CELE_ZK742.4 – NADH:flavin oxidoreductase/NADH oxidase N-terminal domain-containing protein, Caenorhabditis elegans

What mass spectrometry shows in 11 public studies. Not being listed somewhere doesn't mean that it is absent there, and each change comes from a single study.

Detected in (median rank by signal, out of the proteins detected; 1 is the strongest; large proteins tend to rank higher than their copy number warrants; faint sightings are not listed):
dauer larva [#1100 of 3100 (1 study)]
larva [#1700 of 3300 (1 study)]
young adult [#2400 of 5200 (2 studies, 1900 to 3000)]
whole organism [#2600 of 4900 (2 studies, 2200 to 2900)]
whole animal [#2800 of 5000 (3 studies, 2300 to 3100)]

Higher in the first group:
whole adult Caenorhabditis elegans worms fed E. coli HT115; adult day 12 vs adult day 2, both control RNAi: 2.2-fold (n=5)

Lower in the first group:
whole daf-2(e1370) mutant Caenorhabditis elegans larvae; L3 larvae (exiting dauer) vs dauer larvae: 3-fold (n=3)
insoluble protein aggregates from Caenorhabditis elegans; day 6 vs day 0, wild type: 1.9-fold (n=3)
whole Caenorhabditis elegans worms; ufd-3 mutant vs wild type: 1.9-fold (n=3)
whole adult C. elegans worms; day 5 vs day 1 of adulthood, wild type: 3.6-fold (n=4)